TIA1 Cytotoxic granule associated RNA binding protein TIA1 in Homo sapiens (entries 1 to 212 of 638)

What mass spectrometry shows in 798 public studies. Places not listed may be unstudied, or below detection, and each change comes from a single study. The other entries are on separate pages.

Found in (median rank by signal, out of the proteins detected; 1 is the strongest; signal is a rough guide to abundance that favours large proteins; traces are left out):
* CHP-212 cells [no. 280 of 1900 (1 study)]
* A2780 cells [no. 540 of 7300 (3 studies, 540 to 580)]
* VL-17A cells [no. 580 of 6100 (1 study)]
* hESC-derived organoids [no. 640 of 7200 (1 study)]
* trophectoderm-like cells [no. 780 of 8600 (1 study)]
* neural stem cells [no. 770 of 8400 (2 studies, 410 to 1100)]
* MD55A3 cells [no. 830 of 7700 (1 study)]
* RD cells [no. 840 of 7700 (2 studies, 600 to 1100)]
* BE(2)-C cells [no. 830 of 7400 (1 study)]
* D283 Med cells [no. 990 of 9600 (1 study)]
* double-positive cells [no. 780 of 5800 (1 study)]
* lymphoma cell lines [no. 1000 of 9100 (1 study)]
* neurons [no. 860 of 5800 (1 study)]
* Panc-1 cells [no. 980 of 7200 (4 studies, 780 to 3000)]
* neural progenitor cells [no. 750 of 4000 (6 studies, 480 to 1300)]
* CD4+ T cells [no. 1100 of 7700 (3 studies, 420 to 1700)]
* MOLT-4 cells [no. 910 of 5600 (2 studies, 700 to 1100)]
* medulloblastoma tumor [no. 1100 of 8300 (1 study)]
* NCI-H660 cells [no. 1200 of 9500 (1 study)]
* SW1463 cells [no. 1200 of 8600 (1 study)]
* telencephalic organoids [no. 990 of 5900 (1 study)]
* BT-474 cells [no. 1000 of 5800 (4 studies, 730 to 3600)]
* low-grade serous ovarian carcinoma cell lines [no. 990 of 5500 (1 study)]
* EBC-1 cells [no. 1100 of 7100 (1 study)]
* COR-L24 cells [no. 1200 of 8500 (1 study)]
* NCI-H23 cells [no. 1000 of 5400 (2 studies, 700 to 1300)]
* NT2 cells [no. 1100 of 6100 (2 studies, 980 to 1200)]
* brainstem organoids [no. 800 of 3000 (1 study)]
* MKL-1 cells (Homo sapiens with Merkel cell polyomavirus) [no. 910 of 3900 (1 study)]
* PeTa cells [no. 880 of 3700 (1 study)]
* cultured adipocytes [no. 1100 of 6000 (1 study)]
* 1411H cells [no. 670 of 2100 (1 study)]
* skin tumor [no. 1200 of 6500 (1 study)]
* WaGa cells (Homo sapiens with Merkel cell polyomavirus) [no. 960 of 4200 (1 study)]
* induced pluripotent stem cells [no. 1300 of 7000 (18 studies, middle half 890 to 1800)]
* KYSE-270 cells [no. 1400 of 8300 (1 study)]
* neural stem cell spheroids [no. 780 of 2600 (1 study)]
* PC-3 cells [no. 1200 of 6600 (8 studies, middle half 940 to 1500)]
* OPM-2 cells [no. 1400 of 8100 (1 study)]
* DAOY cells [no. 1200 of 5900 (2 studies, 900 to 1500)]
* MO3.13 cells [no. 760 of 2400 (2 studies, 660 to 870)]
* SH-SY5Y cells [no. 1300 of 7100 (15 studies, middle half 1000 to 2100)]
* LP-1 cells [no. 1400 of 8100 (1 study)]
* prostate cancer cells [no. 1100 of 4500 (4 studies, 600 to 3500)]
* breast tumor [no. 1100 of 4700 (4 studies, 590 to 3600)]
* epidermis [no. 830 of 2600 (1 study)]
* brain microvascular endothelial cells [no. 1200 of 5100 (4 studies, 1100 to 1400)]
* medulloblastoma [no. 1500 of 7700 (2 studies, 1100 to 1900)]
* thymus [no. 940 of 3100 (1 study)]
* OV81.2 cells [no. 1400 of 7200 (1 study)]
* colon organoids [no. 1500 of 7500 (1 study)]
* cortical plate [no. 880 of 2600 (1 study)]
* MOLM-13 cells [no. 1500 of 7600 (2 studies, 640 to 2400)]
* NBL-S cells [no. 1100 of 3900 (1 study)]
* PSN1 cells [no. 1600 of 8900 (1 study)]
* brain organoids (Homo sapiens with Oropouche virus) [no. 1300 of 5200 (1 study)]
* ventricular zone [no. 890 of 2600 (1 study)]
* HT-29 cells [no. 1600 of 8300 (4 studies, 990 to 4400)]
* BJ-5ta cells [no. 1400 of 6400 (1 study)]
* embryonic stem cells [no. 1500 of 7100 (6 studies, 500 to 3700)]
* cardiac microtissue [no. 1000 of 3300 (1 study)]
* cholangiocytes [no. 1600 of 7500 (1 study)]
* HMy2.C1R cells [no. 1600 of 7700 (1 study)]
* pluripotent stem cell-derived neurons [no. 1200 of 4100 (1 study)]
* T-ALL cells [no. 1600 of 7500 (1 study)]
* OVCAR-3 cells [no. 1700 of 8700 (2 studies, 1400 to 2100)]
* NT2-D1 cells [no. 1300 of 4800 (1 study)]
* skeletal muscle organoids [no. 570 of 920 (1 study)]
* brain endothelial cells [no. 1700 of 8500 (1 study)]
* midbrain organoids [no. 930 of 2500 (1 study)]
* A673 cells [no. 1400 of 5900 (2 studies, 1100 to 1800)]
* H9 embryonic stem cells [no. 1300 of 4600 (1 study)]
* NCI-H2030 cells [no. 1500 of 6500 (2 studies, 910 to 2100)]
* WM239A cells [no. 1600 of 7200 (1 study)]
* 22Rv1 cells [no. 1400 of 5200 (7 studies, 950 to 4900)]
* iPSC-derived midbrain progenitor cells [no. 1600 of 6700 (1 study)]
* mobilized peripheral blood CD34+ cells [no. 1700 of 8300 (1 study)]
* SEM cells [no. 1700 of 8100 (1 study)]
* colorectal adenoma [no. 1500 of 6300 (2 studies, 1500 to 1600)]
* 2102Ep cells [no. 1100 of 3200 (1 study)]
* iPS cells [no. 1200 of 3800 (4 studies, 980 to 1600)]
* OV231 cells [no. 1600 of 7200 (1 study)]
* leukemic stem/progenitor cells [no. 1700 of 7800 (1 study)]
* PNT1A cells [no. 1400 of 5300 (1 study)]
* Ewing sarcoma cells [no. 1700 of 7300 (1 study)]
* SU.86.86 cells [no. 1700 of 7900 (1 study)]
* Jurkat cells [no. 1600 of 6400 (14 studies, middle half 1200 to 1800)]
* hCMEC/D3 cells [no. 1500 of 5500 (2 studies, 1300 to 1600)]
* kidney endothelial cells [no. 1800 of 8500 (1 study)]
* regulatory T cells [no. 1100 of 3100 (1 study)]
* RS4;11 cells [no. 1500 of 5800 (1 study)]
* DLD-1 cells [no. 1500 of 5200 (6 studies, 810 to 2700)]
* liver endothelial cells [no. 1900 of 8400 (1 study)]
* lung endothelial cells [no. 1900 of 8500 (1 study)]
* HepG2 cells [no. 1700 of 6700 (17 studies, middle half 1100 to 2500)]
* TT cells [no. 1900 of 8100 (1 study)]
* iPSC-derived myoblasts [no. 1600 of 5700 (1 study)]
* iPSC-derived podocytes [no. 1200 of 3400 (1 study)]
* kidney organoids [no. 1300 of 3800 (2 studies, 1200 to 1300)]
* LNCaP AI cells [no. 1700 of 6700 (1 study)]
* blood outgrowth endothelial cells [no. 1900 of 8300 (1 study)]
* TIG-3 cells [no. 1700 of 6700 (1 study)]
* cortical neurons [no. 980 of 2200 (1 study)]
* LUHMES cells [no. 1400 of 4700 (2 studies, 910 to 2000)]
* RH36 cells [no. 1400 of 4300 (1 study)]
* HaCaT cells [no. 1900 of 8400 (3 studies, 1700 to 3700)]
* K562 cells [no. 1800 of 6900 (19 studies, middle half 990 to 2700)]
* iPSC-derived cardiac cells [no. 1800 of 6800 (1 study)]
* astrocytes [no. 1400 of 4000 (3 studies, 740 to 3000)]
* iPSC-derived neural cells [no. 2000 of 8300 (1 study)]
* AGS cells [no. 1600 of 5300 (3 studies, 1000 to 1900)]
* U251 cells [no. 1800 of 6600 (2 studies, 640 to 2900)]
* stem cell-derived islets [no. 1500 of 4700 (1 study)]
* QBI-293 cells [no. 1800 of 7000 (1 study)]
* C-33 A cells [no. 810 of 1400 (1 study)]
* cerebral organoids [no. 1700 of 5700 (8 studies, middle half 1100 to 2200)]
* anterior lens capsule [no. 1600 of 5500 (1 study)]
* differentiated SH-SY5Y cells [no. 810 of 1300 (1 study)]
* Ishikawa cells [no. 1600 of 5400 (2 studies, 1400 to 1900)]
* iPSC-derived microglia [no. 1800 of 6700 (2 studies, 1800 to 1900)]
* MV4-11 cells [no. 1900 of 6700 (5 studies, 420 to 2400)]
* NLF cells [no. 1400 of 3600 (1 study)]
* Huh7 xenograft tumor (Homo sapiens with Mus musculus) [no. 1500 of 4400 (1 study)]
* SK-MEL-28 cells [no. 2400 of 11000 (1 study)]
* conventional CD4+ T cells [no. 1300 of 3000 (1 study)]
* iPSC-derived cardiomyocytes [no. 1800 of 6200 (5 studies, 830 to 3300)]
* diffuse intrinsic pontine glioma cells [no. 1200 of 2600 (1 study)]
* SK-N-SH cells (Homo sapiens with Severe acute respiratory syndrome coronavirus 2) [no. 1600 of 4600 (1 study)]
* lymphoblastoid cells [no. 1400 of 3600 (2 studies)]
* EOL-1 cells [no. 1800 of 5900 (1 study)]
* AML blasts [no. 1600 of 5000 (1 study)]
* U1 cells (Homo sapiens with Human immunodeficiency virus 1) [no. 1900 of 6400 (1 study)]
* H1792 cells [no. 1300 of 2900 (1 study)]
* gastric cancer cell lines [no. 2000 of 7500 (1 study)]
* pancreatic neuroendocrine neoplasm [no. 2000 of 7000 (1 study)]
* luminal progenitor cells [no. 1800 of 5800 (1 study)]
* HUVEC-CS cells [no. 1800 of 5900 (1 study)]
* LGG275 astrocytoma cells [no. 1700 of 5300 (1 study)]
* cardiac endothelial cells [no. 2200 of 8400 (1 study)]
* iPSC-derived midbrain dopaminergic neurons [no. 2000 of 6800 (2 studies, 740 to 3200)]
* MDA-MB-468 cells [no. 2300 of 8800 (2 studies, 1800 to 2700)]
* RD cells (Homo sapiens with Enterovirus A71) [no. 1200 of 2600 (1 study)]
* lung tumor [no. 2000 of 6600 (3 studies, 1900 to 3000)]
* embryoid bodies [no. 2100 of 7200 (1 study)]
* coronary artery endothelial cells [no. 1700 of 4800 (2 studies, 1500 to 1800)]
* pheochromocytoma cells [no. 1500 of 3600 (1 study)]
* Merkel cell carcinoma xenograft tumor (Homo sapiens with Mus musculus) [no. 2500 of 11000 (1 study)]
* dermal microvascular endothelial cells [no. 2000 of 6700 (2 studies, 790 to 3200)]
* ME-1 cells [no. 1900 of 5800 (1 study)]
* transplanted colon organoids [no. 1700 of 4700 (1 study)]
* pluripotent stem cells [no. 1900 of 5600 (1 study)]
* BeWo b30 cells [no. 1600 of 4000 (1 study)]
* SK-N-BE(2) cells (Homo sapiens with Human alphaherpesvirus 3) [no. 1900 of 5600 (1 study)]
* KG-1 cells [no. 1900 of 6000 (1 study)]
* SK-MEL-147 cells [no. 2200 of 8000 (1 study)]
* JeKo-1 cells [no. 1900 of 5500 (1 study)]
* GSC456 glioblastoma stem cells [no. 2100 of 7000 (1 study)]
* thoracic aorta [no. 2100 of 6800 (1 study)]
* peripheral blood leukemia cells [no. 1900 of 5600 (3 studies, 1400 to 2100)]
* iPSC-derived neurons [no. 2100 of 6600 (5 studies, 1200 to 3400)]
* H4 neuroglioma cells [no. 1500 of 3500 (1 study)]
* T24 cells [no. 2300 of 7700 (2 studies, 890 to 3600)]
* PEO1 cells [no. 2000 of 6300 (1 study)]
* IMR-32 cells [no. 1500 of 3200 (1 study)]
* choroid plexus organoids [no. 2100 of 6300 (1 study)]
* SiHa cells [no. 990 of 1400 (1 study)]
* iPSC-derived endothelial cells [no. 2200 of 6700 (1 study)]
* CD4+CCR6+ T cells [no. 1900 of 5000 (1 study)]
* AC16 cells [no. 2100 of 6500 (2 studies, 980 to 3300)]
* mammary epithelial and breast cancer cell lines [no. 1700 of 4300 (1 study)]
* 1321N1 cells [no. 2800 of 11000 (1 study)]
* Patu-T cells [no. 1400 of 2800 (1 study)]
* MIA PaCa-2 cells [no. 2000 of 5600 (8 studies, middle half 1700 to 2600)]
* granulosa cells [no. 1900 of 5200 (2 studies, 920 to 2900)]
* endothelial colony forming cells [no. 2400 of 8300 (1 study)]
* acute myeloid leukemia cells [no. 1800 of 4300 (1 study)]
* patient-derived tumoroids [no. 2200 of 6600 (1 study)]
* metastatic pancreatic ductal adenocarcinoma tumor [no. 2200 of 7000 (1 study)]
* KG-1a cells [no. 2100 of 6000 (1 study)]
* DKFZ-BT40 cells [no. 2000 of 5600 (1 study)]
* BT-20 cells [no. 2100 of 6000 (2 studies, 1800 to 2400)]
* UT-7 cells [no. 2100 of 5900 (1 study)]
* CD34+ bone marrow cells [no. 1700 of 4100 (1 study)]
* tumor [no. 2100 of 6200 (1 study)]
* ReN-derived astrocytes [no. 1300 of 2300 (1 study)]
* iPSC-derived cardiomyocyte differentiation culture [no. 1800 of 4400 (1 study)]
* memory T cells [no. 2000 of 5500 (1 study)]
* head and neck squamous cell carcinoma tumor [no. 2600 of 9200 (1 study)]
* MCF10A cells [no. 2300 of 7200 (5 studies, 1700 to 4100)]
* DKFZ-BT66 cells [no. 2100 of 5700 (1 study)]
* iPSC-derived neuronal cells [no. 2400 of 7600 (1 study)]
* LOUCY cells [no. 1700 of 3600 (1 study)]
* HEK293 cells [no. 2200 of 6600 (35 studies, middle half 1600 to 3000)]
* H1688 cells [no. 1300 of 2200 (1 study)]
* HK-2 cells [no. 1900 of 4600 (2 studies, 710 to 3100)]
* SK-N-BE(2)-C cells [no. 1900 of 4700 (1 study)]
* Flp-In T-REx 293 cells [no. 2600 of 8300 (1 study)]
* melanoma [no. 2400 of 7300 (3 studies, 2100 to 4600)]
* C-28/I2 cells [no. 1700 of 3800 (1 study)]
* umbilical vein endothelial cells [no. 2200 of 5900 (2 studies, 1100 to 3200)]
* CD3+ T cells [no. 1600 of 3100 (1 study)]
* MM.1S cells [no. 2100 of 5600 (8 studies, middle half 1700 to 2400)]
* AMO-1 cells [no. 1800 of 3900 (2 studies, 940 to 2600)]
* pericytes [no. 2300 of 6500 (1 study)]
* cardiac organoids [no. 2000 of 5000 (2 studies, 1600 to 2400)]
* pancreatic duct-like organoids [no. 2000 of 5200 (2 studies, 2000 to 2100)]
* HAP1 cells [no. 2400 of 7000 (10 studies, middle half 1800 to 3200)]
* SIG-M5 cells [no. 2200 of 5800 (1 study)]
* HSMM-C3 cells [no. 1800 of 4100 (1 study)]
* MCF-7 cells [no. 2300 of 6400 (17 studies, middle half 2200 to 3300)]
* colorectal tumor [no. 2900 of 10000 (1 study)]
* aortic endothelial cells [no. 2200 of 6100 (2 studies, 1900 to 2600)]